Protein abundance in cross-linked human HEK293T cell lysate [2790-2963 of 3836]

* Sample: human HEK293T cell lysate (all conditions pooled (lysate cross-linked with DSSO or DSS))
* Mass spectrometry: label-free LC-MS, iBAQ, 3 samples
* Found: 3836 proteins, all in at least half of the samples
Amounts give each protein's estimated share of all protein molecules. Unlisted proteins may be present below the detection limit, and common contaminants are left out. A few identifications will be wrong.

Exocyst complex component 1 (EXOC1) [Q9NV70]: 5.2 ppm; Actin nucleation-promoting factor WASL (WASL) [O00401]: 5.2 ppm; Phosphatidylinositol-binding clathrin assembly protein (PICALM) [Q13492]: 5.2 ppm; Protein FAM83G (FAM83G) [A6ND36]: 5.2 ppm, seen in 2 of 3; DDB1- and CUL4-associated factor 10 (DCAF10) [Q5QP82]: 5.2 ppm; Mitotic checkpoint serine/threonine-protein kinase BUB1 beta (BUB1B) [O60566]: 5.1 ppm; LIX1-like protein (LIX1L) [Q8IVB5]: 5.1 ppm, seen in 2 of 3; Protein N-terminal asparagine amidohydrolase (NTAN1) [Q96AB6]: 5.1 ppm, seen in 2 of 3; Lysophosphatidylcholine acyltransferase 1 (LPCAT1) [Q8NF37]: 5.1 ppm; Mitogen-activated protein kinase kinase kinase 20 (MAP3K20) [Q9NYL2]: 5.1 ppm, seen in 2 of 3; Neurogenic locus notch homolog protein 1 (NOTCH1) [P46531]: 5.1 ppm, seen in 2 of 3; CTTNBP2 N-terminal-like protein (CTTNBP2NL) [Q9P2B4]: 5.1 ppm; Ribosomal protein S6 kinase beta-2 (RPS6KB2) [Q9UBS0]: 5.1 ppm, seen in 2 of 3; TBC1 domain family member 10B (TBC1D10B) [Q4KMP7]: 5.1 ppm; Obscurin-like protein 1 (OBSL1) [O75147]: 5.1 ppm; cAMP-dependent protein kinase type II-beta regulatory subunit (PRKAR2B) [P31323]: 5 ppm; Kynurenine--oxoglutarate transaminase 1 (KYAT1) [Q16773]: 5 ppm, seen in 2 of 3; Glutathione S-transferase A4 (GSTA4) [O15217]: 5 ppm, seen in 2 of 3; CAP-Gly domain-containing linker protein 1 (CLIP1) [P30622]: 5 ppm; LIM and senescent cell antigen-like-containing domain protein 1 (LIMS1) [P48059]: 5 ppm, seen in 2 of 3; Smad nuclear-interacting protein 1 (SNIP1) [Q8TAD8]: 5 ppm, seen in 2 of 3; Protein farnesyltransferase subunit beta (FNTB) [P49356]: 5 ppm, seen in 2 of 3; 2-aminoethanethiol dioxygenase (ADO) [Q96SZ5]: 5 ppm, seen in 2 of 3; Poly(A)-specific ribonuclease PARN (PARN) [O95453]: 5 ppm.
Mitogen-activated protein kinase kinase kinase kinase 5 (MAP4K5) [Q9Y4K4]: 5 ppm, seen in 2 of 3; Rho-associated protein kinase 2 (ROCK2) [O75116]: 4.9 ppm; Cartilage-associated protein (CRTAP) [O75718]: 4.9 ppm; ATP-dependent RNA helicase DDX51 (DDX51) [Q8N8A6]: 4.9 ppm; Rab proteins geranylgeranyltransferase component A 2 (CHML) [P26374]: 4.9 ppm; Phosphoinositide 3-kinase regulatory subunit 4 (PIK3R4) [Q99570]: 4.9 ppm; CDK2-associated and cullin domain-containing protein 1 (CACUL1) [Q86Y37]: 4.9 ppm, seen in 2 of 3; CD2-associated protein (CD2AP) [Q9Y5K6]: 4.9 ppm; Lanosterol 14-alpha demethylase (CYP51A1) [Q16850]: 4.9 ppm; Exocyst complex component 2 (EXOC2) [Q96KP1]: 4.9 ppm; SURP and G-patch domain-containing protein 2 (SUGP2) [Q8IX01]: 4.9 ppm; Protein NEDD1 (NEDD1) [Q8NHV4]: 4.9 ppm, seen in 2 of 3; Galactose-1-phosphate uridylyltransferase (GALT) [P07902]: 4.9 ppm, seen in 2 of 3; Mitochondrial enolase superfamily member 1 (ENOSF1) [Q7L5Y1]: 4.9 ppm, seen in 2 of 3; Gamma-tubulin complex component 3 (TUBGCP3) [Q96CW5]: 4.9 ppm; Oxysterol-binding protein-related protein 2 (OSBPL2) [Q9H1P3]: 4.8 ppm, seen in 2 of 3; Anaphase-promoting complex subunit 7 (ANAPC7) [Q9UJX3]: 4.8 ppm, seen in 2 of 3; Dolichyl-diphosphooligosaccharide--protein glycosyltransferase subunit STT3A (STT3A) [P46977]: 4.8 ppm; DNA excision repair protein ERCC-6-like (ERCC6L) [Q2NKX8]: 4.8 ppm, seen in 2 of 3; Glutamate dehydrogenase 1, mitochondrial (GLUD1/GLUD2) [P00367]: 4.8 ppm; Hydroxysteroid dehydrogenase-like protein 2 (HSDL2) [Q6YN16]: 4.8 ppm, seen in 2 of 3; Oxysterol-binding protein-related protein 6 (OSBPL6) [Q9BZF3]: 4.8 ppm; Syntaxin-18 (STX18) [Q9P2W9]: 4.8 ppm; Melanoma-associated antigen D4 (MAGED4) [Q96JG8]: 4.8 ppm, seen in 2 of 3.
Non-structural maintenance of chromosomes element 1 homolog (NSMCE1) [Q8WV22]: 4.8 ppm, seen in 2 of 3; Threonine--tRNA ligase 2, cytoplasmic (TARS3) [A2RTX5]: 4.8 ppm; Double-strand-break repair protein rad21 homolog (RAD21) [O60216]: 4.7 ppm, seen in 2 of 3; DNA topoisomerase 3-beta-1 (TOP3B) [O95985]: 4.7 ppm; DNA repair endonuclease XPF (ERCC4) [Q92889]: 4.7 ppm; Kinetochore protein NDC80 homolog (NDC80) [O14777]: 4.7 ppm; RAB11-binding protein RELCH (RELCH) [Q9P260]: 4.7 ppm; DNA-(apurinic or apyrimidinic site) endonuclease 2 (APEX2) [Q9UBZ4]: 4.7 ppm, seen in 2 of 3; RAC-beta serine/threonine-protein kinase (AKT2) [P31751]: 4.7 ppm, seen in 2 of 3; BTB/POZ domain-containing protein KCTD9 (KCTD9) [Q7L273]: 4.7 ppm, seen in 2 of 3; Transcription initiation factor IIE subunit beta (GTF2E2) [P29084]: 4.7 ppm, seen in 2 of 3; Carboxypeptidase D (CPD) [O75976]: 4.7 ppm; Leucine-rich repeat-containing protein 41 (LRRC41) [Q15345]: 4.7 ppm; Exocyst complex component 3 (EXOC3) [O60645]: 4.7 ppm; Casein kinase I isoform delta (CSNK1D/CSNK1E) [P48730]: 4.7 ppm; Splicing regulator SDE2 (SDE2) [Q6IQ49]: 4.7 ppm; Tubulin-specific chaperone cofactor E-like protein (TBCEL) [Q5QJ74]: 4.6 ppm, seen in 2 of 3; Dipeptidyl peptidase 1 (CTSC) [P53634]: 4.6 ppm; Speckle targeted PIP5K1A-regulated poly(A) polymerase (TUT1) [Q9H6E5]: 4.6 ppm; Protein arginine N-methyltransferase 6 (PRMT6) [Q96LA8]: 4.5 ppm, seen in 2 of 3; Inositol hexakisphosphate and diphosphoinositol-pentakisphosphate kinase 2 (PPIP5K2) [O43314]: 4.5 ppm; Thyroid transcription factor 1-associated protein 26 (CCDC59) [Q9P031]: 4.5 ppm, seen in 2 of 3; Numb-like protein (NUMBL) [Q9Y6R0]: 4.5 ppm, seen in 2 of 3; Ceramide-1-phosphate transfer protein (CPTP) [Q5TA50]: 4.5 ppm, seen in 2 of 3.
Anaphase-promoting complex subunit 5 (ANAPC5) [Q9UJX4]: 4.5 ppm, seen in 2 of 3; Small glutamine-rich tetratricopeptide repeat-containing protein beta (SGTB) [Q96EQ0]: 4.5 ppm, seen in 2 of 3; Sterol O-acyltransferase 1 (SOAT1) [P35610]: 4.5 ppm; Gigaxonin (GAN) [Q9H2C0]: 4.5 ppm; DNA repair protein RAD50 (RAD50) [Q92878]: 4.5 ppm; Trafficking protein particle complex subunit 6B (TRAPPC6B) [Q86SZ2]: 4.5 ppm, seen in 2 of 3; tRNA (34-2'-O)-methyltransferase regulator WDR6 (WDR6) [Q9NNW5]: 4.5 ppm; Sentrin-specific protease 8 (SENP8) [Q96LD8]: 4.5 ppm, seen in 2 of 3; DNA excision repair protein ERCC-8 (ERCC8) [Q13216]: 4.4 ppm, seen in 2 of 3; Cell division cycle 7-related protein kinase (CDC7) [O00311]: 4.4 ppm; Signal recognition particle receptor subunit alpha (SRPRA) [P08240]: 4.4 ppm; Actin-related protein 5 (ACTR5) [Q9H9F9]: 4.4 ppm, seen in 2 of 3; Catenin beta-1 (CTNNB1) [P35222]: 4.4 ppm; TOM1-like protein 2 (TOM1L2) [Q6ZVM7]: 4.4 ppm; DnaJ homolog subfamily C member 21 (DNAJC21) [Q5F1R6]: 4.4 ppm; Rab5 GDP/GTP exchange factor (RABGEF1) [Q9UJ41]: 4.4 ppm, seen in 2 of 3; Cyclin-G-associated kinase (GAK) [O14976]: 4.4 ppm; DIS3-like exonuclease 2 (DIS3L2) [Q8IYB7]: 4.4 ppm, seen in 2 of 3; E3 ubiquitin-protein ligase RNF113A (RNF113A) [O15541]: 4.4 ppm, seen in 2 of 3; tRNA-dihydrouridine(20) synthase [NAD(P)+]-like (DUS2) [Q9NX74]: 4.4 ppm; Phosphatidylinositol 4-kinase beta (PI4KB) [Q9UBF8]: 4.4 ppm; REST corepressor 1 (RCOR1) [Q9UKL0]: 4.4 ppm, seen in 2 of 3; RING-type E3 ubiquitin-protein ligase PPIL2 (PPIL2) [Q13356]: 4.4 ppm, seen in 2 of 3; Copine-2 (CPNE2) [Q96FN4]: 4.4 ppm, seen in 2 of 3.
Mitogen-activated protein kinase 7 (MAPK7) [Q13164]: 4.3 ppm, seen in 2 of 3; G-rich sequence factor 1 (GRSF1) [Q12849]: 4.3 ppm; Elongator complex protein 4 (ELP4) [Q96EB1]: 4.3 ppm; Proto-oncogene c-Rel (REL) [Q04864]: 4.3 ppm, seen in 2 of 3; Autophagy-related protein 9A (ATG9A) [Q7Z3C6]: 4.3 ppm, seen in 2 of 3; Spermatid perinuclear RNA-binding protein (STRBP) [Q96SI9]: 4.3 ppm; Vacuolar protein sorting-associated protein 33B (VPS33B) [Q9H267]: 4.3 ppm; Rab-like protein 2B (RABL2B/RABL2A) [Q9UNT1]: 4.3 ppm; Arf-GAP with Rho-GAP domain, ANK repeat and PH domain-containing protein 1 (ARAP1) [Q96P48]: 4.3 ppm; HAUS augmin-like complex subunit 6 (HAUS6) [Q7Z4H7]: 4.2 ppm; Calcium/calmodulin-dependent protein kinase type II subunit gamma (CAMK2G) [Q13555]: 4.2 ppm, seen in 2 of 3; Procollagen-lysine,2-oxoglutarate 5-dioxygenase 2 (PLOD2) [O00469]: 4.2 ppm; BTB/POZ domain-containing protein KCTD21 (KCTD21) [Q4G0X4]: 4.2 ppm, seen in 2 of 3; Protein transport protein Sec24B (SEC24B) [O95487]: 4.2 ppm; TP53-binding protein 1 (TP53BP1) [Q12888]: 4.2 ppm; Cytosolic phospholipase A2 (PLA2G4A) [P47712]: 4.2 ppm; Centrosomal protein of 55 kDa (CEP55) [Q53EZ4]: 4.2 ppm; Transducin beta-like protein 2 (TBL2) [Q9Y4P3]: 4.2 ppm; Conserved oligomeric Golgi complex subunit 1 (COG1) [Q8WTW3]: 4.1 ppm, seen in 2 of 3; Rho-associated protein kinase 1 (ROCK1) [Q13464]: 4.1 ppm; NADPH--cytochrome P450 reductase (POR) [P16435]: 4.1 ppm, seen in 2 of 3; Trimethylguanosine synthase (TGS1) [Q96RS0]: 4.1 ppm, seen in 2 of 3; AP-3 complex subunit mu-2 (AP3M2) [P53677]: 4.1 ppm, seen in 2 of 3; DDB1- and CUL4-associated factor 5 (DCAF5) [Q96JK2]: 4.1 ppm, seen in 2 of 3.
Phosphatidylserine synthase 2 (PTDSS2) [Q9BVG9]: 4.1 ppm, seen in 2 of 3; AP-5 complex subunit sigma-1 (AP5S1) [Q9NUS5]: 4.1 ppm, seen in 2 of 3; Protein diaphanous homolog 3 (DIAPH3) [Q9NSV4]: 4.1 ppm; Histone-lysine N-methyltransferase SETDB1 (SETDB1) [Q15047]: 4.1 ppm; Nonsense-mediated mRNA decay factor SMG8 (SMG8) [Q8ND04]: 4 ppm; Alpha-parvin (PARVA/PARVB) [Q9NVD7]: 4 ppm; Membrane-associated guanylate kinase, WW and PDZ domain-containing protein 3 (MAGI3) [Q5TCQ9]: 4 ppm, seen in 2 of 3; Tubulin--tyrosine ligase (TTL) [Q8NG68]: 4 ppm; UBX domain-containing protein 2B (UBXN2B) [Q14CS0]: 4 ppm, seen in 2 of 3; Exocyst complex component 5 (EXOC5) [O00471]: 4 ppm, seen in 2 of 3; Nucleus accumbens-associated protein 1 (NACC1) [Q96RE7]: 4 ppm, seen in 2 of 3; Nischarin (NISCH) [Q9Y2I1]: 4 ppm; Neurofilament light polypeptide (NEFL) [P07196]: 4 ppm; Tripartite motif-containing protein 26 (TRIM26) [Q12899]: 4 ppm, seen in 2 of 3; Cytochrome b5 reductase 4 (CYB5R4) [Q7L1T6]: 4 ppm, seen in 2 of 3; E3 ubiquitin-protein ligase CBL (CBL) [P22681]: 4 ppm; tRNA endonuclease ANKZF1 (ANKZF1) [Q9H8Y5]: 4 ppm; WASH complex subunit 5 (WASHC5) [Q12768]: 4 ppm; Condensin-2 complex subunit H2 (NCAPH2) [Q6IBW4]: 3.9 ppm, seen in 2 of 3; tRNA pseudouridine(38/39) synthase (PUS3) [Q9BZE2]: 3.9 ppm, seen in 2 of 3; Protein strawberry notch homolog 1 (SBNO1) [A3KN83]: 3.9 ppm; DNA excision repair protein ERCC-1 (ERCC1) [P07992]: 3.9 ppm, seen in 2 of 3; Ankyrin repeat domain-containing protein 40 (ANKRD40) [Q6AI12]: 3.9 ppm, seen in 2 of 3; 5'-AMP-activated protein kinase subunit beta-1 (PRKAB1) [Q9Y478]: 3.9 ppm.
Protein Njmu-R1 (C17orf75) [Q9HAS0]: 3.9 ppm; Sorting nexin-18 (SNX18) [Q96RF0]: 3.9 ppm, seen in 2 of 3; Protein O-mannose kinase (POMK) [Q9H5K3]: 3.9 ppm, seen in 2 of 3; Mediator of RNA polymerase II transcription subunit 27 (MED27) [Q6P2C8]: 3.9 ppm, seen in 2 of 3; Ribosomal protein uL3-like (RPL3L) [Q92901]: 3.9 ppm, seen in 2 of 3; GDP-fucose protein O-fucosyltransferase 1 (POFUT1) [Q9H488]: 3.9 ppm; Protein scribble homolog (SCRIB) [Q14160]: 3.9 ppm; Histone RNA hairpin-binding protein (SLBP) [Q14493]: 3.9 ppm, seen in 2 of 3; Cyclin-T1 (CCNT1) [O60563]: 3.9 ppm, seen in 2 of 3; Tuberin (TSC2) [P49815]: 3.9 ppm; DET1- and DDB1-associated protein 1 (DDA1) [Q9BW61]: 3.9 ppm, seen in 2 of 3; Protein SON (SON) [P18583]: 3.8 ppm; SAC3 domain-containing protein 1 (SAC3D1) [A6NKF1]: 3.8 ppm, seen in 2 of 3; Zinc finger CCCH domain-containing protein 8 (ZC3H8) [Q8N5P1]: 3.8 ppm; Nucleolar MIF4G domain-containing protein 1 (NOM1) [Q5C9Z4]: 3.8 ppm, seen in 2 of 3; NAD(+) hydrolase SARM1 (SARM1) [Q6SZW1]: 3.8 ppm; Pericentriolar material 1 protein (PCM1) [Q15154]: 3.8 ppm, seen in 2 of 3; General transcription factor 3C polypeptide 2 (GTF3C2) [Q8WUA4]: 3.8 ppm; Protein argonaute-2 (AGO2) [Q9UKV8]: 3.8 ppm, seen in 2 of 3; Delta(24)-sterol reductase (DHCR24) [Q15392]: 3.8 ppm, seen in 2 of 3; ARL14 effector protein (ARL14EP) [Q8N8R7]: 3.8 ppm, seen in 2 of 3; Protein PRRC2B (PRRC2B) [Q5JSZ5]: 3.8 ppm; Origin recognition complex subunit 3 (ORC3) [Q9UBD5]: 3.8 ppm, seen in 2 of 3; E3 ubiquitin-protein ligase RNF34 (RNF34) [Q969K3]: 3.8 ppm, seen in 2 of 3.
Heat shock 70 kDa protein 12A (HSPA12A) [O43301]: 3.8 ppm; CCR4-NOT transcription complex subunit 8 (CNOT8) [Q9UFF9]: 3.8 ppm, seen in 2 of 3; Spindlin interactor and repressor of chromatin-binding protein (SPINDOC) [Q9BUA3]: 3.7 ppm, seen in 2 of 3; Flotillin-1 (FLOT1) [O75955]: 3.7 ppm; TRIO and F-actin-binding protein (TRIOBP) [Q9H2D6]: 3.7 ppm, seen in 2 of 3; mRNA decay activator protein ZFP36L2 (ZFP36L2/ZFP36L1) [P47974]: 3.7 ppm.